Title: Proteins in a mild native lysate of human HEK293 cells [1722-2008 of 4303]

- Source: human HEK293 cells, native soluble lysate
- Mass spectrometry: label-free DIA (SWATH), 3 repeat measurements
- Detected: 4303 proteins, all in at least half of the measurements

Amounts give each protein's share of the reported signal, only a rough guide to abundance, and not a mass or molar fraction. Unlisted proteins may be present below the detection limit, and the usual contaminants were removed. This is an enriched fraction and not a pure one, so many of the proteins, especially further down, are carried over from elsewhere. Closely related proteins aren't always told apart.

CPSF7: 87 ppm; MRPS5: 87 ppm; AKAP1: 87 ppm; NUP43: 87 ppm; SNRPA: 87 ppm; UBE2S: 87 ppm; F11R: 87 ppm; SFXN3: 87 ppm; G3BP2: 87 ppm, detected in 2 of 3; POLR2E: 87 ppm; PLPBP: 86 ppm; PDXK: 86 ppm; MRPL17: 86 ppm; ARFGAP2: 86 ppm; DDX19A: 86 ppm; LSR: 86 ppm; MRPL13: 86 ppm; OGA: 86 ppm; GNB1: 86 ppm; PLOD2: 86 ppm; TNC: 86 ppm; YKT6: 86 ppm; SRPK1: 86 ppm; UBE4A: 85 ppm; TMED4: 85 ppm; EFHD2: 85 ppm; U2SURP: 85 ppm.
DYNC1LI2: 85 ppm; TIAL1: 85 ppm; PIGS: 85 ppm; SNRPB2: 85 ppm; GLB1: 85 ppm; SRP19: 85 ppm; STAT1: 85 ppm; GIPC1: 85 ppm; RAP1A: 85 ppm; MRPS2: 85 ppm; ANXA1: 85 ppm; SCPEP1: 85 ppm; ERMP1: 84 ppm; SCCPDH: 84 ppm; SPTBN2: 84 ppm; SLC25A10: 84 ppm; POGLUT2: 84 ppm; UBE2C: 84 ppm; PQBP1: 84 ppm; POLA2: 84 ppm; IGBP1: 83 ppm; HTATSF1: 83 ppm; CD74: 83 ppm; POSTN: 83 ppm; TTC19: 83 ppm; LRRFIP1: 83 ppm; SYNJ2BP: 83 ppm.
DCTN4: 83 ppm; PRPS2: 83 ppm; HP1BP3: 83 ppm; CSNK2A2: 83 ppm; HNRNPUL2: 83 ppm; ALDH16A1: 83 ppm; RNF213: 83 ppm; CASP3: 83 ppm; IBA57: 83 ppm; CCS: 83 ppm; NDUFA10: 82 ppm; NUP153: 82 ppm; UBE4B: 82 ppm; SRSF6: 82 ppm; WBP2: 82 ppm; DBT: 82 ppm; ARMC1: 82 ppm; DNAJC19: 81 ppm; RSL1D1: 81 ppm; FAHD1: 81 ppm; MRPL43: 81 ppm; PTPRC: 81 ppm; PIN4: 81 ppm; SRSF7: 81 ppm; NPM3: 81 ppm; NFYC: 81 ppm; ARL1: 80 ppm.
BRD4: 80 ppm; NUDCD2: 80 ppm; RNF114: 80 ppm; ARFIP1: 80 ppm; QKI: 80 ppm; ARFGAP1: 80 ppm; RIDA: 80 ppm; CUTC: 80 ppm; CHID1: 80 ppm; RAB3GAP1: 80 ppm; MPC2: 79 ppm; PFN2: 79 ppm; ADI1: 79 ppm; BPNT2: 79 ppm; MRPS18B: 79 ppm; YTHDF2: 79 ppm; EMC7: 79 ppm; GNPDA1: 79 ppm; GLMN: 79 ppm; MRPS35: 79 ppm; SCARB1: 79 ppm; TIMM8B: 79 ppm; ACOT13: 79 ppm; PSMD9: 79 ppm; EMC8: 79 ppm; HNRNPDL: 79 ppm; TBC1D13: 79 ppm.
RAB5A: 79 ppm; THUMPD1: 79 ppm; NAAA: 78 ppm; VPS29: 78 ppm; HBS1L: 78 ppm; PCCB: 78 ppm; MRPL47: 78 ppm; PPP4C: 78 ppm; PLOD3: 78 ppm; ARHGAP1: 78 ppm; MAPK8IP3: 78 ppm; RNMT: 78 ppm; FANCD2: 78 ppm; POLR2A: 78 ppm; FAH: 77 ppm; CDC5L: 77 ppm; NIPSNAP2: 77 ppm; GLRX5: 77 ppm; TCAF1: 77 ppm; TUBB1: 77 ppm; OSBP: 77 ppm; HMGCL: 77 ppm; FAM162A: 77 ppm; NPTN: 77 ppm; LARP7: 77 ppm; RAE1: 77 ppm; SUPV3L1: 77 ppm.
HEBP1: 77 ppm; TAF15: 77 ppm; RABGGTA: 77 ppm; ACOT9: 77 ppm; HSPA2: 77 ppm; RMDN3: 77 ppm; TRMT1: 77 ppm; RFC3: 77 ppm; MRPS26: 76 ppm; CDK9: 76 ppm; SF3B6: 76 ppm; PSMG2: 76 ppm; CHP1: 76 ppm; DDX39A: 76 ppm; MAGED2: 76 ppm; ALCAM: 76 ppm; FKBP11: 76 ppm; CDIPT: 75 ppm; CTBP2: 75 ppm; MON2: 75 ppm; KPNA3: 75 ppm; KIF4A: 75 ppm; WASF2: 75 ppm; CCDC134: 75 ppm; PCLAF: 75 ppm; THOC3: 75 ppm; SPTLC1: 75 ppm.
EBP: 75 ppm; PHAX: 75 ppm; PCYOX1: 75 ppm; POGLUT3: 75 ppm; ADPGK: 75 ppm; GORASP2: 74 ppm; MRPL38: 74 ppm; NUP58: 74 ppm; PPP1R8: 74 ppm; SORT1: 74 ppm; CSTF1: 74 ppm; HDAC2: 73 ppm; BROX: 73 ppm; UQCR10: 73 ppm; ZNRD2: 73 ppm; ITGA6: 73 ppm; SYNRG: 73 ppm; MYDGF: 73 ppm; SCAMP1: 73 ppm; THUMPD3: 73 ppm; MOB4: 73 ppm; MMAB: 73 ppm; STAM: 73 ppm; RHEB: 73 ppm; HINT2: 73 ppm; RPRD1A: 73 ppm; MRPL41: 73 ppm.
STXBP3: 73 ppm; SEC16A: 73 ppm; CERS2: 73 ppm; PABPC1L: 73 ppm; RDH11: 72 ppm; HACL1: 72 ppm; CCDC22: 72 ppm; ITSN2: 72 ppm; SEC24A: 72 ppm; NDUFS7: 72 ppm; IPO8: 72 ppm; MAPK3: 72 ppm; HDGFL2: 72 ppm; NMD3: 72 ppm; INF2: 72 ppm; GRIPAP1: 72 ppm; TMTC3: 72 ppm; UBR7: 72 ppm; UBQLN4: 72 ppm; OGDHL: 72 ppm; IST1: 72 ppm; SPCS2: 72 ppm; THOC2: 71 ppm; CD81: 71 ppm; RPS23: 71 ppm; UHRF1: 71 ppm; DYNLRB1: 71 ppm.
PKN1: 71 ppm; MAGT1: 71 ppm; PICALM: 71 ppm; EXOSC6: 71 ppm; TBC1D1: 71 ppm; PNPO: 71 ppm; MRPL9: 71 ppm; UBXN7: 71 ppm; STT3B: 71 ppm; DHRS7: 71 ppm; MAD1L1: 71 ppm; TRIM33: 71 ppm; MAPK14: 70 ppm; RIC8A: 70 ppm; FAM114A2: 70 ppm; CFDP1: 70 ppm; NDUFB9: 70 ppm; EXOC4: 70 ppm; ANP32D: 70 ppm; NDUFA3: 70 ppm; RAB1A: 70 ppm; DRAP1: 70 ppm; UBXN4: 70 ppm; IWS1: 70 ppm; JPT1: 70 ppm; PODXL: 70 ppm; S100A10: 70 ppm.
SUMO2: 70 ppm; PTPN9: 70 ppm; NDUFA6: 70 ppm; MRPS31: 69 ppm; ARPC1A: 69 ppm; TMF1: 69 ppm; NXN: 69 ppm; CKS2: 69 ppm; SVIL: 69 ppm; CTNNB1: 69 ppm; PTGFRN: 69 ppm; GOLPH3: 69 ppm; STIM1: 69 ppm; UBE2Z: 69 ppm; MAPRE2: 69 ppm; LSM14A: 69 ppm; LRWD1: 69 ppm; UQCC2: 69 ppm; NUP88: 69 ppm; FAM136A: 69 ppm; PRMT3: 69 ppm; CHDH: 68 ppm; CLPTM1L: 68 ppm; STAM2: 68 ppm; CDH17: 68 ppm; SCAMP2: 68 ppm; RAB23: 68 ppm.
HAX1: 68 ppm; MRPL40: 68 ppm; PMVK: 68 ppm; ACTR1B: 68 ppm; TELO2: 67 ppm; GPHN: 67 ppm; NDUFB1: 67 ppm; METAP1: 67 ppm; RAB8B: 67 ppm; SEPTIN6: 67 ppm; NCDN: 67 ppm; PPP4R3A: 67 ppm; KGD4: 67 ppm; C3: 67 ppm; REXO2: 67 ppm; CIRBP: 67 ppm; RFC5: 67 ppm.